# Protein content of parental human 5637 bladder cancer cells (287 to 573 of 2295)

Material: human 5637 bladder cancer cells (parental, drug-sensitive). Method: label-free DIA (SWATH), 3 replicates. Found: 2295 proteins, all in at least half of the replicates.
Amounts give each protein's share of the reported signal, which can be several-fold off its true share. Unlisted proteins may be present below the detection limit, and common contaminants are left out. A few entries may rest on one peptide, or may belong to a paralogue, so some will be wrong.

U6 snRNA-associated Sm-like protein LSm6 (LSM6): 0.063%; Thyroid hormone receptor-associated protein 3 (THRAP3): 0.063%; Myeloid-derived growth factor (MYDGF): 0.063%; Myristoylated alanine-rich C-kinase substrate (MARCKS): 0.063%; Small ribosomal subunit protein uS3 (RPS3): 0.063%; Peptidyl-prolyl cis-trans isomerase-like 1 (PPIL1): 0.062%, found in 2 of 3; P2X purinoceptor 1 (P2RX1): 0.062%, found in 2 of 3; Fatty acid-binding protein 5 (FABP5): 0.062%; SWI/SNF-related matrix-associated actin-dependent regulator of chromatin subfamily B member 1 (SMARCB1): 0.062%, found in 2 of 3; Adenylosuccinate synthetase isozyme 2 (ADSS2): 0.062%; 26S proteasome non-ATPase regulatory subunit 1 (PSMD1): 0.062%.
SERPINE1 mRNA-binding protein 1 (SERBP1): 0.062%, found in 2 of 3; Malate dehydrogenase, mitochondrial (MDH2): 0.062%; Peptidyl-prolyl cis-trans isomerase B (PPIB): 0.061%; Protein disulfide-isomerase A4 (PDIA4): 0.061%; Syndecan-1 (SDC1): 0.061%; Peptidyl-prolyl cis-trans isomerase FKBP4 (FKBP4): 0.061%; Branched-chain-amino-acid aminotransferase, mitochondrial (BCAT2): 0.061%, found in 2 of 3; Charged multivesicular body protein 4a (CHMP4A): 0.061%; Programmed cell death protein 10 (PDCD10): 0.061%; 6-phosphogluconolactonase (PGLS): 0.061%; Clathrin heavy chain 1 (CLTC): 0.061%.
Deubiquitinase OTUD6B (OTUD6B): 0.061%; Pyruvate kinase PKM (PKM): 0.06%; NEDD8-conjugating enzyme Ubc12 (UBE2M): 0.06%; Serine/arginine-rich splicing factor 9 (SRSF9): 0.06%; Small ribosomal subunit protein eS28 (RPS28): 0.06%; Pre-mRNA-processing factor 19 (PRPF19): 0.06%; YTH domain-containing family protein 3 (YTHDF3): 0.06%; Aldo-keto reductase family 1 member C1 (AKR1C1): 0.06%, found in 2 of 3; Protein S100-A10 (S100A10): 0.06%; Toll-interacting protein (TOLLIP): 0.06%; ATP-dependent RNA helicase DDX3X (DDX3X): 0.059%.
Peroxiredoxin-2 (PRDX2): 0.059%; Protein kinase C and casein kinase substrate in neurons protein 2 (PACSIN2): 0.059%; ATP synthase F(1) complex subunit alpha, mitochondrial (ATP5F1A): 0.059%; Exosome complex component RRP43 (EXOSC8): 0.058%; Polyadenylate-binding protein 4 (PABPC4): 0.058%; 60 kDa heat shock protein, mitochondrial (HSPD1): 0.058%; Cleavage stimulation factor subunit 2 (CSTF2): 0.058%; Interleukin enhancer-binding factor 3 (ILF3): 0.058%; DnaJ homolog subfamily A member 1 (DNAJA1): 0.058%; Nucleosome assembly protein 1-like 1 (NAP1L1): 0.058%; Core histone macro-H2A.2 (MACROH2A2): 0.058%.
Hsp90 co-chaperone Cdc37 (CDC37): 0.058%; Chromobox protein homolog 1 (CBX1): 0.057%; Glucosidase 2 subunit beta (PRKCSH): 0.057%; Ras GTPase-activating-like protein IQGAP2 (IQGAP2): 0.057%, found in 2 of 3; Luc7-like protein 3 (LUC7L3): 0.057%; Tubulin beta-2B chain (TUBB2B): 0.057%, found in 2 of 3; Cytosolic acyl coenzyme A thioester hydrolase (ACOT7): 0.057%; Adenosylhomocysteinase (AHCY): 0.057%; Charged multivesicular body protein 2b (CHMP2B): 0.057%, found in 2 of 3; Heat shock protein 105 kDa (HSPH1): 0.057%; BolA-like protein 2 (BOLA2): 0.057%.
ATP synthase peripheral stalk subunit F6, mitochondrial (ATP5PF): 0.057%; Prostaglandin E synthase (PTGES): 0.057%; Fructose-bisphosphate aldolase A (ALDOA): 0.057%; Small ribosomal subunit protein eS12 (RPS12): 0.056%; Exosome complex component CSL4 (EXOSC1): 0.056%; DNA-directed RNA polymerases I, II, and III subunit RPABC5 (POLR2L): 0.056%; Elongation factor 2 (EEF2): 0.056%; Mesencephalic astrocyte-derived neurotrophic factor (MANF): 0.056%; Transitional endoplasmic reticulum ATPase (VCP): 0.056%; E3 ubiquitin-protein ligase UBR5 (UBR5): 0.056%, found in 2 of 3; Y-box-binding protein 3 (YBX3): 0.056%.
Threonylcarbamoyladenosine tRNA methylthiotransferase (CDKAL1): 0.056%; Large ribosomal subunit protein eL33 (RPL35A): 0.056%, found in 2 of 3; Sorcin (SRI): 0.056%; T-complex protein 1 subunit gamma (CCT3): 0.055%; Eukaryotic translation initiation factor 1 (EIF1): 0.055%; Poly(U)-binding-splicing factor PUF60 (PUF60): 0.055%; S-phase kinase-associated protein 1 (SKP1): 0.055%; RuvB-like 1 (RUVBL1): 0.055%; Cellular tumor antigen p53 (TP53): 0.055%; Ubiquitin-fold modifier 1 (UFM1): 0.055%; Glutathione S-transferase P (GSTP1): 0.054%.
Scaffold attachment factor B1 (SAFB): 0.054%; Histone H4 (H4C1): 0.054%; Nucleoprotein TPR (TPR): 0.054%; Cyclin-dependent kinase 4 (CDK4): 0.054%, found in 2 of 3; Filamin-B (FLNB): 0.054%; Zyxin (ZYX): 0.054%; Flotillin-1 (FLOT1): 0.054%; PDZ and LIM domain protein 1 (PDLIM1): 0.054%; Cold-inducible RNA-binding protein (CIRBP): 0.054%; Chloride intracellular channel protein 1 (CLIC1): 0.054%; Junctional adhesion molecule A (F11R): 0.054%.
Eukaryotic translation initiation factor 3 subunit H (EIF3H): 0.054%; Sodium/potassium-transporting ATPase subunit alpha-4 (ATP1A4): 0.054%, found in 2 of 3; Carbonic anhydrase 2 (CA2): 0.053%; Crk-like protein (CRKL): 0.053%; RNA-binding protein Raly (RALY): 0.053%; Triosephosphate isomerase (TPI1): 0.053%; NHP2-like protein 1 (SNU13): 0.053%; Ubiquitin-associated protein 2-like (UBAP2L): 0.053%; Prefoldin subunit 6 (PFDN6): 0.053%; DnaJ homolog subfamily C member 3 (DNAJC3): 0.053%; Large ribosomal subunit protein uL3 (RPL3): 0.052%.
La-related protein 4 (LARP4): 0.052%; ADP-sugar pyrophosphatase (NUDT5): 0.052%; Reticulocalbin-1 (RCN1): 0.052%; Follistatin-related protein 1 (FSTL1): 0.052%; Lamin-B1 (LMNB1): 0.052%; Amino acid transporter heavy chain SLC3A2 (SLC3A2): 0.052%; Microtubule-associated protein RP/EB family member 1 (MAPRE1): 0.051%; Polyadenylate-binding protein 2 (PABPN1): 0.051%; Aldo-keto reductase family 1 member B1 (AKR1B1): 0.051%; Puromycin-sensitive aminopeptidase (NPEPPS): 0.051%; Transportin-1 (TNPO1): 0.051%.
X-ray repair cross-complementing protein 6 (XRCC6): 0.05%; Prohibitin 1 (PHB1): 0.05%; Heterogeneous nuclear ribonucleoprotein Q (SYNCRIP): 0.05%; Selenoprotein H (SELENOH): 0.05%; Neutral alpha-glucosidase AB (GANAB): 0.05%; Nuclear receptor 2C2-associated protein (NR2C2AP): 0.05%; Protein BRICK1 (BRK1): 0.05%, found in 2 of 3; Spliceosome RNA helicase DDX39B (DDX39B): 0.05%; Ribosome biogenesis protein NSA2 homolog (NSA2): 0.05%; Probable ATP-dependent RNA helicase DDX46 (DDX46): 0.05%; Serine/threonine-protein phosphatase 6 catalytic subunit (PPP6C): 0.05%, found in 2 of 3.
Platelet-activating factor acetylhydrolase IB subunit beta (PAFAH1B1): 0.05%; Actin-related protein 3 (ACTR3): 0.05%; Proteasome subunit alpha type-1 (PSMA1): 0.05%; Queuine tRNA-ribosyltransferase catalytic subunit 1 (QTRT1): 0.05%; Ras-related protein Rab-6A (RAB6A): 0.05%; Cathepsin D (CTSD): 0.049%; General transcription factor IIF subunit 1 (GTF2F1): 0.049%; Probable ATP-dependent RNA helicase DDX47 (DDX47): 0.049%; Programmed cell death protein 5 (PDCD5): 0.049%; Glycylpeptide N-tetradecanoyltransferase 1 (NMT1): 0.049%; 14-3-3 protein zeta/delta (YWHAZ): 0.049%.
Calponin-2 (CNN2): 0.049%; Cyclic AMP-responsive element-binding protein 1 (CREB1): 0.048%; Aldo-keto reductase family 1 member C3 (AKR1C3): 0.048%; COP9 signalosome complex subunit 1 (GPS1): 0.048%; Adenylate kinase isoenzyme 1 (AK1): 0.048%; Mitotic checkpoint protein BUB3 (BUB3): 0.048%; LIM and SH3 domain protein 1 (LASP1): 0.048%; T-complex protein 1 subunit beta (CCT2): 0.048%; T-complex protein 1 subunit eta (CCT7): 0.048%; Trifunctional purine biosynthetic protein adenosine-3 (GART): 0.048%; Transformer-2 protein homolog beta (TRA2B): 0.048%.
CTP synthase 1 (CTPS1): 0.048%; Importin subunit beta-1 (KPNB1): 0.048%; Exosome complex component RRP40 (EXOSC3): 0.048%, found in 2 of 3; Protein SON (SON): 0.048%; Cyclin-dependent kinase 1 (CDK1): 0.048%; Cell cycle and apoptosis regulator protein 2 (CCAR2): 0.048%; Large ribosomal subunit protein uL6 (RPL9): 0.048%; Deoxycytidine kinase (DCK): 0.047%; Importin-5 (IPO5): 0.047%; Glyoxalase domain-containing protein 4 (GLOD4): 0.047%; Cleavage and polyadenylation specificity factor subunit 5 (NUDT21): 0.047%.
Serine--tRNA ligase, cytoplasmic (SARS1): 0.047%; Inorganic pyrophosphatase (PPA1): 0.047%, found in 2 of 3; Heat shock 70 kDa protein 4L (HSPA4L): 0.047%; Far upstream element-binding protein 3 (FUBP3): 0.047%; U1 small nuclear ribonucleoprotein A (SNRPA): 0.047%; 26S proteasome regulatory subunit 7 (PSMC2): 0.047%; Large neutral amino acids transporter small subunit 1 (SLC7A5): 0.047%; Caprin-1 (CAPRIN1): 0.047%; Proteasome subunit alpha type-2 (PSMA2): 0.046%; SAP30-binding protein (SAP30BP): 0.046%, found in 2 of 3; Thioredoxin-dependent peroxide reductase, mitochondrial (PRDX3): 0.046%.
Retinol-binding protein 1 (RBP1): 0.046%, found in 2 of 3; Guanylate kinase (GUK1): 0.046%; Bifunctional purine biosynthesis protein ATIC (ATIC): 0.046%; Ubiquitin carboxyl-terminal hydrolase 10 (USP10): 0.046%; Thioredoxin reductase 1, cytoplasmic (TXNRD1): 0.046%; Protein FAM98B (FAM98B): 0.046%; ATP synthase F(1) complex subunit beta, mitochondrial (ATP5F1B): 0.046%; Flap endonuclease 1 (FEN1): 0.046%; Destrin (DSTN): 0.045%; RNA cytosine C(5)-methyltransferase NSUN2 (NSUN2): 0.045%; ER membrane protein complex subunit 8 (EMC8): 0.045%.
28 kDa heat- and acid-stable phosphoprotein (PDAP1): 0.045%; Mast cell carboxypeptidase A (CPA3): 0.045%, found in 2 of 3; Ribonuclease inhibitor (RNH1): 0.045%; Acetyl-CoA acetyltransferase, cytosolic (ACAT2): 0.045%; Ragulator complex protein LAMTOR5 (LAMTOR5): 0.045%; Junction plakoglobin (JUP): 0.045%; Calcium homeostasis endoplasmic reticulum protein (CHERP): 0.045%; Small ribosomal subunit protein eS27 (RPS27): 0.045%; Stress-induced-phosphoprotein 1 (STIP1): 0.045%; Peptidyl-prolyl cis-trans isomerase C (PPIC): 0.045%; DDB1- and CUL4-associated factor 7 (DCAF7): 0.045%.
Phenylalanine--tRNA ligase alpha subunit (FARSA): 0.044%; Sterol regulatory element-binding protein cleavage-activating protein (SCAP): 0.044%, found in 2 of 3; Deoxynucleotidyltransferase terminal-interacting protein 2 (DNTTIP2): 0.044%; Splicing factor 1 (SF1): 0.044%; Armadillo repeat-containing protein 1 (ARMC1): 0.044%; U5 small nuclear ribonucleoprotein TSSC4 (TSSC4): 0.044%, found in 2 of 3; Glutathione S-transferase omega-1 (GSTO1): 0.044%; Protein HGH1 homolog (HGH1): 0.044%; Peptidyl-prolyl cis-trans isomerase FKBP2 (FKBP2): 0.044%; RNA-binding protein 39 (RBM39): 0.044%, found in 2 of 3; Tubulin beta-8 chain (TUBB8): 0.044%.
COP9 signalosome complex subunit 8 (COPS8): 0.044%, found in 2 of 3; Eukaryotic peptide chain release factor GTP-binding subunit ERF3A (GSPT1): 0.044%; Proteasome subunit alpha type-3 (PSMA3): 0.044%, found in 2 of 3; Proteasome subunit beta type-4 (PSMB4): 0.044%; Parafibromin (CDC73): 0.044%; Platelet-activating factor acetylhydrolase IB subunit alpha1 (PAFAH1B3): 0.044%; SAP domain-containing ribonucleoprotein (SARNP): 0.044%; DNA replication licensing factor MCM5 (MCM5): 0.043%; BPTF-associated chromatin complex component 1 (BACC1): 0.043%; Mitochondrial import receptor subunit TOM34 (TOMM34): 0.043%; Matrin-3 (MATR3): 0.043%.
Eukaryotic initiation factor 4A-III (EIF4A3): 0.043%; Small ribosomal subunit protein uS11 (RPS14): 0.043%; Creatine kinase U-type, mitochondrial (CKMT1A): 0.043%; Nuclear pore complex protein Nup50 (NUP50): 0.043%; EH domain-containing protein 4 (EHD4): 0.043%; COP9 signalosome complex subunit 3 (COPS3): 0.043%, found in 2 of 3; Pyridoxal kinase (PDXK): 0.043%; Multivesicular body subunit 12A (MVB12A): 0.043%; Serpin B5 (SERPINB5): 0.042%; Rho GDP-dissociation inhibitor 1 (ARHGDIA): 0.042%; Actin-related protein 2/3 complex subunit 5-like protein (ARPC5L): 0.042%.
Peroxiredoxin-4 (PRDX4): 0.042%; Ras-related protein Ral-B (RALB): 0.042%, found in 2 of 3; Large ribosomal subunit protein eL6 (RPL6): 0.042%; SUMO-conjugating enzyme UBC9 (UBE2I): 0.042%; Polyadenylate-binding protein-interacting protein 1 (PAIP1): 0.042%; Large ribosomal subunit protein eL18 (RPL18): 0.042%; GMP synthase [glutamine-hydrolyzing] (GMPS): 0.042%; Regulation of nuclear pre-mRNA domain-containing protein 1B (RPRD1B): 0.042%; Creatine kinase B-type (CKB): 0.042%; Filamin-A (FLNA): 0.042%; Adenosine 5'-monophosphoramidase HINT1 (HINT1): 0.042%.
Coatomer subunit beta' (COPB2): 0.042%; Apolipoprotein E (APOE): 0.041%, found in 2 of 3; RNA-binding protein 4 (RBM4): 0.041%, found in 2 of 3; Guanine nucleotide exchange factor VAV2 (VAV2): 0.041%; Cancer-related nucleoside-triphosphatase (NTPCR): 0.041%; Thymidylate kinase (DTYMK): 0.041%; ADP/ATP translocase 2 (SLC25A5): 0.041%, found in 2 of 3; SPATS2-like protein (SPATS2L): 0.041%; ATP synthase peripheral stalk subunit OSCP, mitochondrial (ATP5PO): 0.041%; Small nuclear ribonucleoprotein Sm D3 (SNRPD3): 0.041%; 26S proteasome regulatory subunit 6A (PSMC3): 0.041%.
RNA-binding protein 12B (RBM12B): 0.041%; Gamma-glutamylcyclotransferase (GGCT): 0.041%; Double-stranded RNA-binding protein Staufen homolog 1 (STAU1): 0.041%; Ras-related C3 botulinum toxin substrate 1 (RAC1): 0.041%, found in 2 of 3; Glutaredoxin-3 (GLRX3): 0.041%; U2 small nuclear ribonucleoprotein A' (SNRPA1): 0.041%; Sciellin (SCEL): 0.04%; Hydroxyacyl-coenzyme A dehydrogenase, mitochondrial (HADH): 0.04%; Eukaryotic translation initiation factor 5 (EIF5): 0.04%; DNA-directed RNA polymerases I and III subunit RPAC2 (POLR1D): 0.04%, found in 2 of 3; Calreticulin (CALR): 0.04%.
Programmed cell death protein 6 (PDCD6): 0.04%; Pericentriolar material 1 protein (PCM1): 0.04%; Tubulin-folding cofactor B (TBCB): 0.04%; ATP-dependent RNA helicase A (DHX9): 0.04%; Annexin A2 (ANXA2): 0.04%; Ras-related protein Rab-7a (RAB7A): 0.04%; Tubulin beta chain (TUBB): 0.04%; Structural maintenance of chromosomes protein 2 (SMC2): 0.04%; Eukaryotic translation initiation factor 3 subunit C (EIF3C): 0.04%, found in 2 of 3; Small ribosomal subunit protein uS17 (RPS11): 0.04%; FMR1-interacting protein NUFIP2 (NUFIP2): 0.04%.
C-1-tetrahydrofolate synthase, cytoplasmic (MTHFD1): 0.04%; Histone H1.4 (H1-4): 0.04%; Elongation factor Tu, mitochondrial (TUFM): 0.039%; Glutathione peroxidase 1 (GPX1): 0.039%; Lamina-associated polypeptide 2, isoform alpha (TMPO): 0.039%; 26S proteasome regulatory subunit 10B (PSMC6): 0.039%; L-lactate dehydrogenase A chain (LDHA): 0.039%; Large ribosomal subunit protein eL27 (RPL27): 0.039%; Aspartate aminotransferase, mitochondrial (GOT2): 0.039%; Actin-related protein 2/3 complex subunit 2 (ARPC2): 0.039%; Casein kinase II subunit alpha (CSNK2A1): 0.039%.
Regulator of chromosome condensation (RCC1): 0.039%; Secernin-1 (SCRN1): 0.039%; Gem-associated protein 5 (GEMIN5): 0.039%; Small ribosomal subunit protein uS12 (RPS23): 0.039%; Prefoldin subunit 5 (PFDN5): 0.039%; Protein SET (SET): 0.039%; Protein LSM14 homolog B (LSM14B): 0.039%, found in 2 of 3; Twinfilin-1 (TWF1): 0.039%; Septin-9 (SEPTIN9): 0.039%; Thioredoxin (TXN): 0.039%; Host cell factor 1 (HCFC1): 0.039%.
Cytochrome c oxidase copper chaperone (COX17): 0.039%.